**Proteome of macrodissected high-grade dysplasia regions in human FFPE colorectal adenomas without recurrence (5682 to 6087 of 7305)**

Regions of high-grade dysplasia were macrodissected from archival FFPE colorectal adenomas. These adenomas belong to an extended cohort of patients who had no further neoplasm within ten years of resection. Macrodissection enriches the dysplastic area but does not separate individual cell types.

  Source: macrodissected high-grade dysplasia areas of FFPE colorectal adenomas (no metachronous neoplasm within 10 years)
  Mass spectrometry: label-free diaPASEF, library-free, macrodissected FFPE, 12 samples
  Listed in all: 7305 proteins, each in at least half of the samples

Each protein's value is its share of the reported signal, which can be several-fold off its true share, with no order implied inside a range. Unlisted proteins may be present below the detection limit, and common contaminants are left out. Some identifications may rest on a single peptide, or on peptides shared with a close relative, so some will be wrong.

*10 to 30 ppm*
  ABHD17C, Alpha/beta hydrolase domain-containing protein 17C
  ABI2, Abl interactor 2
  ACAP1, Arf-GAP with coiled-coil, ANK repeat and PH domain-containing protein 1
  ACD, Adrenocortical dysplasia protein homolog
  ACP5, Tartrate-resistant acid phosphatase type 5
  ACYP1, Acylphosphatase-1
  ADA, Adenosine deaminase
  ADAM15, Disintegrin and metalloproteinase domain-containing protein 15
  ADAT3, Probable inactive tRNA-specific adenosine deaminase-like protein 3
  ADCK1, AarF domain-containing protein kinase 1
  AFF4, AF4/FMR2 family member 4
  AGAP1, Arf-GAP with GTPase, ANK repeat and PH domain-containing protein 1
  AGFG2, Arf-GAP domain and FG repeat-containing protein 2
  AGPAT3, 1-acyl-sn-glycerol-3-phosphate acyltransferase gamma
  AHRR/AHR, Aryl hydrocarbon receptor repressor
  ALG11, GDP-Man:Man(3)GlcNAc(2)-PP-Dol alpha-1,2-mannosyltransferase
  ALKBH4, Alpha-ketoglutarate-dependent dioxygenase alkB homolog 4
  ALOX15B, Polyunsaturated fatty acid lipoxygenase ALOX15B
  ANAPC4, Anaphase-promoting complex subunit 4
  ANKMY2, Ankyrin repeat and MYND domain-containing protein 2
  ANKRD44, Serine/threonine-protein phosphatase 6 regulatory ankyrin repeat subunit B
  ANO6, Anoctamin-6
  APAF1, Apoptotic protease-activating factor 1
  APOBEC3C, DNA dC->dU-editing enzyme APOBEC-3C
  APOC1, Apolipoprotein C-I
  ARHGAP21, Rho GTPase-activating protein 21
  ARHGAP23, Rho GTPase-activating protein 23
  ARHGAP35, Rho GTPase-activating protein 35
  ARIH2, E3 ubiquitin-protein ligase ARIH2
  ASCC1, Activating signal cointegrator 1 complex subunit 1
  ASF1A, Histone chaperone ASF1A
  ASPN, Asporin
  ATG2A, Autophagy-related protein 2 homolog A
  ATP11B, Phospholipid-transporting ATPase IF
  ATP13A2, Polyamine-transporting ATPase 13A2
  ATP2C2, Calcium-transporting ATPase type 2C member 2
  ATPAF2, ATP synthase mitochondrial F1 complex assembly factor 2
  B4GALNT3, Beta-1,4-N-acetylgalactosaminyltransferase 3
  BACE2, Beta-secretase 2
  BACH1, Transcription regulator protein BACH1
  BAG5, BAG family molecular chaperone regulator 5
  BAIAP2L2, BAR/IMD domain-containing adapter protein 2-like 2
  BCAS3, BCAS3 microtubule associated cell migration factor
  BCL2L11, Bcl-2-like protein 11
  BCL9, B-cell CLL/lymphoma 9 protein
  BLOC1S5, Biogenesis of lysosome-related organelles complex 1 subunit 5
  BLTP2, Bridge-like lipid transfer protein family member 2
  BNIP3L, BCL2/adenovirus E1B 19 kDa protein-interacting protein 3-like
  BPTF, Nucleosome-remodeling factor subunit BPTF
  BRPF3, Bromodomain and PHD finger-containing protein 3
  BST1, ADP-ribosyl cyclase/cyclic ADP-ribose hydrolase 2
  BTBD2, BTB/POZ domain-containing protein 2
  BTN3A3, Butyrophilin subfamily 3 member A3
  C2CD2L, Phospholipid transfer protein C2CD2L
  C2orf72, Uncharacterized protein C2orf72
  C6orf120, UPF0669 protein C6orf120
  C8A, Complement component C8 alpha chain
  C8B, Complement component C8 beta chain
  CA9, Carbonic anhydrase 9
  CACTIN, Splicing factor Cactin
  CARD10, Caspase recruitment domain-containing protein 10
  CARD16, Caspase recruitment domain-containing protein 16
  CC2D2A, Coiled-coil and C2 domain-containing protein 2A
  CCDC71L, Coiled-coil domain-containing protein 71L
  CCDC85C, Coiled-coil domain-containing protein 85C
  CCNY, Cyclin-Y
  CDAN1, Codanin-1
  CDC42BPG, Serine/threonine-protein kinase MRCK gamma
  CDH11, Cadherin-11
  CDKN2C, Cyclin-dependent kinase 4 inhibitor C
  CEACAM8, Cell adhesion molecule CEACAM8
  CEP104, Centrosomal protein of 104 kDa
  CEP131, Centrosomal protein of 131 kDa
  CEP55, Centrosomal protein of 55 kDa
  CFI, Complement factor I
  CHM, Rab proteins geranylgeranyltransferase component A 1
  CHST14, Carbohydrate sulfotransferase 14
  CHURC1, Protein Churchill
  CLCN2, Chloride channel protein 2
  CLCN7, H(+)/Cl(-) exchange transporter 7
  CNOT7, CCR4-NOT transcription complex subunit 7
  CNTROB, Centrobin
  COX16, Cytochrome c oxidase assembly protein COX16 homolog, mitochondrial
  CPA3, Mast cell carboxypeptidase A
  CRACD, Capping protein-inhibiting regulator of actin dynamics
  CRACDL, CRACD-like protein
  CRADD, Death domain-containing protein CRADD
  CRMP1, Dihydropyrimidinase-related protein 1
  CYP2C18, Cytochrome P450 2C18
  CYP2W1, Cytochrome P450 2W1
  CYP4F12, Cytochrome P450 4F12
  DAGLA, Diacylglycerol lipase-alpha
  DCAF10, DDB1- and CUL4-associated factor 10
  DDX19B, ATP-dependent RNA helicase DDX19B
  DEGS1, Sphingolipid delta(4)-desaturase DES1
  DFFB, DNA fragmentation factor subunit beta
  DMD, Dystrophin
  DMWD, DM1 locus, WD repeat containing
  DMXL1, DmX-like protein 1
  DNAJA4, DnaJ homolog subfamily A member 4
  DOK3, Docking protein 3
  DSCC1, Sister chromatid cohesion protein DCC1
  DTNA, Dystrobrevin alpha
  ECHDC3, Enoyl-CoA hydratase domain-containing protein 3, mitochondrial
  EFCAB14, EF-hand calcium-binding domain-containing protein 14
  EIF1AD, Probable RNA-binding protein EIF1AD
  EIF4EBP2, Eukaryotic translation initiation factor 4E-binding protein 2
  ENTPD2, Ectonucleoside triphosphate diphosphohydrolase 2
  EPHA4, Ephrin type-A receptor 4
  EPHX4, Epoxide hydrolase 4
  ERCC3, General transcription and DNA repair factor IIH helicase/translocase subunit XPB
  ESF1, ESF1 homolog
  EXOC6B, Exocyst complex component 6B
  FA2H, Fatty acid 2-hydroxylase
  FAAH, Fatty-acid amide hydrolase 1
  FAM107B, Protein FAM107B
  FAM83F, Protein FAM83F
  FAR2, Fatty acyl-CoA reductase 2
  FASTKD1, FAST kinase domain-containing protein 1, mitochondrial
  FBLN2, Fibulin-2
  FBXL20, F-box/LRR-repeat protein 20
  FBXL4, F-box/LRR-repeat protein 4
  FBXO38, F-box only protein 38
  FGD2, FYVE, RhoGEF and PH domain-containing protein 2
  FMN1, Formin-1
  FOXO3, Forkhead box protein O3
  FOXP1, Forkhead box protein P1
  FUT4, Alpha-(1,3)-fucosyltransferase 4
  FXR2, RNA-binding protein FXR2
  FXYD1, Phospholemman
  GDAP2, Ganglioside-induced differentiation-associated protein 2
  GDF15, Growth/differentiation factor 15
  GEMIN6, Gem-associated protein 6
  GGCX, Vitamin K-dependent gamma-carboxylase
  GIMAP8, GTPase IMAP family member 8
  GINS4, DNA replication complex GINS protein SLD5
  GLMN, Glomulin
  GNA14, Guanine nucleotide-binding protein subunit alpha-14
  GOLT1B, Vesicle transport protein GOT1B
  GPNMB, Transmembrane glycoprotein NMB
  GRAP2, GRB2-related adapter protein 2
  GRHL2, Grainyhead-like protein 2 homolog
  GSE1, Genetic suppressor element 1
  GTPBP2, GTP-binding protein 2
  HDAC2, Histone deacetylase 2
  HDAC7, Histone deacetylase 7
  HELZ, Probable helicase with zinc finger domain
  HERC2, E3 ubiquitin-protein ligase HERC2
  HEXIM1, Protein HEXIM1
  HHLA2, HERV-H LTR-associating protein 2
  HLTF, Helicase-like transcription factor
  HMG20B, SWI/SNF-related matrix-associated actin-dependent regulator of chromatin subfamily E member 1-related
  HPF1, Histone PARylation factor 1
  HPS5, BLOC-2 complex member HPS5
  ICMT, Protein-S-isoprenylcysteine O-methyltransferase
  IFT25, Intraflagellar transport protein 25 homolog
  IGFBP2, Insulin-like growth factor-binding protein 2
  IGLV3-25/IGLV3-27, Immunoglobulin lambda variable 3-25
  IGLV3-9, Immunoglobulin lambda variable 3-9
  IMMP2L, Mitochondrial inner membrane protease subunit 2
  IMPACT, Protein IMPACT
  INPP1, Inositol polyphosphate 1-phosphatase
  INPP4A, Inositol polyphosphate-4-phosphatase type I A
  INTS14, Integrator complex subunit 14
  ISCA1, Iron-sulfur cluster assembly 1 homolog, mitochondrial
  ITGA11, Integrin alpha-11
  ITPKA, Inositol-trisphosphate 3-kinase A
  ITPR1, Inositol 1,4,5-trisphosphate-gated calcium channel ITPR1
  ITPRIP, Inositol 1,4,5-trisphosphate receptor-interacting protein
  ITSN1, Intersectin-1
  JMJD6, Bifunctional arginine demethylase and lysyl-hydroxylase JMJD6
  KAT7, Histone acetyltransferase KAT7
  KDM5B, Lysine-specific demethylase 5B
  KIDINS220, Kinase D-interacting substrate of 220 kDa
  KIF3A, Kinesin-like protein KIF3A
  KIFAP3, Kinesin-associated protein 3
  KLF4, Krueppel-like factor 4
  KRI1, Protein KRI1 homolog
  LAIR1, Leukocyte-associated immunoglobulin-like receptor 1
  LARP4, La-related protein 4
  LBP, Lipopolysaccharide-binding protein
  LCK, Tyrosine-protein kinase Lck
  LDB3, LIM domain-binding protein 3
  LDLR, Low-density lipoprotein receptor
  LIMCH1, LIM and calponin homology domains-containing protein 1
  LIME1, Lck interacting transmembrane adaptor 1
  LRRC41, Leucine-rich repeat-containing protein 41
  LYAR, Cell growth-regulating nucleolar protein
  LYSMD1, LysM and putative peptidoglycan-binding domain-containing protein 1
  MAGI1, Membrane-associated guanylate kinase, WW and PDZ domain-containing protein 1
  MALT1, Mucosa-associated lymphoid tissue lymphoma translocation protein 1
  MAN2B2, Epididymis-specific alpha-mannosidase
  MAP3K11, Mitogen-activated protein kinase kinase kinase 11
  MAP3K5, Mitogen-activated protein kinase kinase kinase 5
  MAPRE3, Microtubule-associated protein RP/EB family member 3
  MBD1, Methyl-CpG-binding domain protein 1
  MBOAT1, Membrane-bound glycerophospholipid O-acyltransferase 1
  MECOM, Histone-lysine N-methyltransferase MECOM
  MED1, Mediator of RNA polymerase II transcription subunit 1
  MED30, Mediator of RNA polymerase II transcription subunit 30
  MFGE8, Lactadherin
  MGST1, Microsomal glutathione S-transferase 1
  MINDY1, Ubiquitin carboxyl-terminal hydrolase MINDY-1
  MKRN3/MKRN1, E3 ubiquitin-protein ligase makorin-3
  MON1B, Vacuolar fusion protein MON1 homolog B
  MORF4L1, Mortality factor 4-like protein 1
  MPHOSPH8, M-phase phosphoprotein 8
  MRPL20, Large ribosomal subunit protein bL20m
  MRPS16, Small ribosomal subunit protein bS16m
  MT-ND2, NADH-ubiquinone oxidoreductase chain 2
  MTFMT, Methionyl-tRNA formyltransferase, mitochondrial
  MTG2, Mitochondrial ribosome-associated GTPase 2
  MTHFR, Methylenetetrahydrofolate reductase (NADPH)
  MTMR12, Myotubularin-related protein 12
  MTMR2, Phosphatidylinositol-3,5-bisphosphate 3-phosphatase MTMR2
  MTSS1, Protein MTSS 1
  MTX3, Metaxin-3
  MVB12A, Multivesicular body subunit 12A
  NAA20, N-alpha-acetyltransferase 20
  NAT16, Probable N-acetyltransferase 16
  NCAM1, Neural cell adhesion molecule 1
  NCAPD3, Condensin-2 complex subunit D3
  NCAPG2, Condensin-2 complex subunit G2
  NCOA3, Nuclear receptor coactivator 3
  NEDD4, E3 ubiquitin-protein ligase NEDD4
  NEDD9, Enhancer of filamentation 1
  NEXN, Nexilin
  NF2, Merlin
  NFATC2IP, NFATC2-interacting protein
  NHLRC3, NHL repeat-containing protein 3
  NHS, Actin remodeling regulator NHS
  NHSL1, NHS-like protein 1
  NMRAL1, NmrA-like family domain-containing protein 1
  NOP53, Ribosome biogenesis protein NOP53
  NOPCHAP1, NOP protein chaperone 1
  NR2F2, COUP transcription factor 2
  NRBP2, Nuclear receptor-binding protein 2
  NSMCE2, E3 SUMO-protein ligase NSE2
  NSUN6, tRNA (cytosine(72)-C(5))-methyltransferase NSUN6
  NTAN1, Protein N-terminal asparagine amidohydrolase
  OBSL1, Obscurin-like protein 1
  OGFOD1, Prolyl 3-hydroxylase OGFOD1
  OTC, Ornithine transcarbamylase, mitochondrial
  P2RX4, P2X purinoceptor 4
  PACSIN3, Protein kinase C and casein kinase substrate in neurons protein 3
  PAG1, Phosphoprotein associated with glycosphingolipid-enriched microdomains 1
  PALS1, Protein PALS1
  PARG, Poly(ADP-ribose) glycohydrolase
  PAXIP1, PAX-interacting protein 1
  PBX1, Pre-B-cell leukemia transcription factor 1
  PDCD2, Programmed cell death protein 2
  PDE6D, Retinal rod rhodopsin-sensitive cGMP 3',5'-cyclic phosphodiesterase subunit delta
  PDZD11, PDZ domain-containing protein 11
  PEX13, Peroxisomal membrane protein PEX13
  PGGHG, Protein-glucosylgalactosylhydroxylysine glucosidase
  PHC3, Polyhomeotic-like protein 3
  PHF14, PHD finger protein 14
  PIGM, GPI alpha-1,4-mannosyltransferase I, catalytic subunit
  PIK3R4, Phosphoinositide 3-kinase regulatory subunit 4
  PKLR, Pyruvate kinase PKLR
  PLA2G4F, Cytosolic phospholipase A2 zeta
  PLD1, Phospholipase D1
  PLEK, Pleckstrin
  PLEKHF2, Pleckstrin homology domain-containing family F member 2
  PLXNA1, Plexin-A1
  PODN, Podocan
  POLR1G, DNA-directed RNA polymerase I subunit RPA34
  POLR2G, DNA-directed RNA polymerase II subunit RPB7
  POLR3D, DNA-directed RNA polymerase III subunit RPC4
  PPIC, Peptidyl-prolyl cis-trans isomerase C
  PRC1, Protein regulator of cytokinesis 1
  PREPL, Prolyl endopeptidase-like
  PREX1, Phosphatidylinositol 3,4,5-trisphosphate-dependent Rac exchanger 1 protein
  PROSER2, Proline and serine-rich protein 2
  PRPS1, Ribose-phosphate pyrophosphokinase 1
  PTGS1, Prostaglandin G/H synthase 1
  PTRH2, Peptidyl-tRNA hydrolase 2, mitochondrial
  PUS3, tRNA pseudouridine(38/39) synthase
  RAB20, Ras-related protein Rab-20
  RAB2B, Ras-related protein Rab-2B
  RABGEF1, Rab5 GDP/GTP exchange factor
  RAP1GAP2, Rap1 GTPase-activating protein 2
  RASA2, Ras GTPase-activating protein 2
  RCSD1, CapZ-interacting protein
  RELB, Transcription factor RelB
  RETREG2, Reticulophagy regulator 2
  RGS3, Regulator of G-protein signaling 3
  RMND5A, E3 ubiquitin-protein transferase RMND5A
  RNF141, RING finger protein 141
  RNF34, E3 ubiquitin-protein ligase RNF34
  RPP38, Ribonuclease P protein subunit p38
  RPS6KA5, Ribosomal protein S6 kinase alpha-5
  RPS6KB2, Ribosomal protein S6 kinase beta-2
  RSPRY1, RING finger and SPRY domain-containing protein 1
  RTF2, Replication termination factor 2
  RTN1, Reticulon-1
  RUNDC1, RUN domain-containing protein 1
  SARM1, NAD(+) hydrolase SARM1
  SCD5, Stearoyl-CoA desaturase 5
  SDHD, Succinate dehydrogenase [ubiquinone] cytochrome b small subunit, mitochondrial
  SDSL, Serine dehydratase-like
  SELENOM, Selenoprotein M
  SEMA4C, Semaphorin-4C
  SEMA5A, Semaphorin-5A
  SESN3, Sestrin-3
  SETD2, Histone-lysine N-methyltransferase SETD2
  SF3B5, Splicing factor 3B subunit 5
  SFXN5, Sideroflexin-5
  SGCE, Epsilon-sarcoglycan
  SH2D3A, SH2 domain-containing protein 3A
  SIRT1, NAD-dependent protein deacetylase sirtuin-1
  SLC12A6, Solute carrier family 12 member 6
  SLC27A1, Long-chain fatty acid transport protein 1
  SLC29A1, Equilibrative nucleoside transporter 1
  SLC33A1, Acetyl-coenzyme A transporter 1
  SLC39A14, Metal cation symporter ZIP14
  SLC44A4, Choline transporter-like protein 4
  SLC5A1, Sodium/glucose cotransporter 1
  SLC9A6, Sodium/hydrogen exchanger 6
  SLCO2B1, Solute carrier organic anion transporter family member 2B1
  SLU7, Pre-mRNA-splicing factor SLU7
  SMAP, Small acidic protein
  SMNDC1, Survival of motor neuron-related-splicing factor 30
  SMPD2, Sphingomyelin phosphodiesterase 2
  SNX30, Sorting nexin-30
  SNX33, Sorting nexin-33
  SPART, Spartin
  SPATA13, Spermatogenesis-associated protein 13
  SPC24, Kinetochore protein Spc24
  SPN, Leukosialin
  SRXN1, Sulfiredoxin-1
  STAM, Signal transducing adapter molecule 1
  STAU2, Double-stranded RNA-binding protein Staufen homolog 2
  STEAP3, Metalloreductase STEAP3
  STIM2, Stromal interaction molecule 2
  STK25, Serine/threonine-protein kinase 25
  STX3, Syntaxin-3
  SULT1C2, Sulfotransferase 1C2
  SUPT7L, STAGA complex 65 subunit gamma
  SYNE1, Nesprin-1
  SYNE3, Nesprin-3
  TAF4, Transcription initiation factor TFIID subunit 4
  TAF5, Transcription initiation factor TFIID subunit 5
  TAF7, Transcription initiation factor TFIID subunit 7
  TAF9, Transcription initiation factor TFIID subunit 9
  TARBP2, RISC-loading complex subunit TARBP2
  TBC1D10A, TBC1 domain family member 10A
  TBC1D2, TBC1 domain family member 2A
  TBC1D30, TBC1 domain family member 30
  TCF20, Transcription factor 20
  TDRKH, Tudor and KH domain-containing protein
  TEFM, Transcription elongation factor, mitochondrial
  TENT5C, Terminal nucleotidyltransferase 5C
  TESC, Calcineurin B homologous protein 3
  TGFB1, Transforming growth factor beta-1 proprotein
  TIMM17B, Mitochondrial import inner membrane translocase subunit Tim17-B
  TMBIM6, Bax inhibitor 1
  TMCC1, Transmembrane and coiled-coil domains protein 1
  TMCO4, Transmembrane and coiled-coil domain-containing protein 4
  TMEM143, Transmembrane protein 143
  TMEM59, Transmembrane protein 59
  TNS4, Tensin-4
  TOE1, Target of EGR1 protein 1
  TOR2A, Torsin-2A
  TPX2, Targeting protein for Xklp2
  TRAF2, TNF receptor-associated factor 2
  TRBC2/TRBC1/TRB, T cell receptor beta constant 2
  TRMU, Mitochondrial tRNA-specific 2-thiouridylase 1
  TSEN54, tRNA-splicing endonuclease subunit Sen54
  TTC21B, Tetratricopeptide repeat protein 21B
  TTF2, Transcription termination factor 2
  TUBB1, Tubulin beta-1 chain
  TXN2, Thioredoxin, mitochondrial
  TXNIP, Thioredoxin-interacting protein
  TYK2, Non-receptor tyrosine-protein kinase TYK2
  UBE2G1, Ubiquitin-conjugating enzyme E2 G1
  UBE2T, Ubiquitin-conjugating enzyme E2 T
  UGGT2, UDP-glucose:glycoprotein glucosyltransferase 2
  UIMC1, BRCA1-A complex subunit RAP80
  UPRT, Uracil phosphoribosyltransferase homolog
  UQCC1, Ubiquinol-cytochrome c reductase complex assembly factor 1
  USP6NL, USP6 N-terminal-like protein
  VAMP5, Vesicle-associated membrane protein 5
  VASN, Vasorin
  VDR, Vitamin D3 receptor
  VKORC1L1, vitamin-K-epoxide reductase (warfarin-sensitive)
  VMAC, Vimentin-type intermediate filament-associated coiled-coil protein
  WASHC2C, WASH complex subunit 2C
  WDR4, tRNA (guanine-N(7)-)-methyltransferase non-catalytic subunit WDR4
  WNK4, Serine/threonine-protein kinase WNK4
  YEATS4, YEATS domain-containing protein 4
  YIF1A, Protein YIF1A
  YIPF5, Protein YIPF5
  YJU2, Splicing factor YJU2
  ZAP70, Tyrosine-protein kinase ZAP-70
  ZBED1, E3 SUMO-protein ligase ZBED1
  ZBTB7A, Zinc finger and BTB domain-containing protein 7A
  ZC3H12D, Probable ribonuclease ZC3H12D
  ZCCHC17, Zinc finger CCHC domain-containing protein 17
  ZFYVE19, Abscission/NoCut checkpoint regulator
  ZMYM2, Zinc finger MYM-type protein 2
  ZMYM3, Zinc finger MYM-type protein 3
  ZNF24, Zinc finger protein 24
  ZNF512, Zinc finger protein 512
  ZNF579, Zinc finger protein 579
  ZNFX1, NFX1-type zinc finger-containing protein 1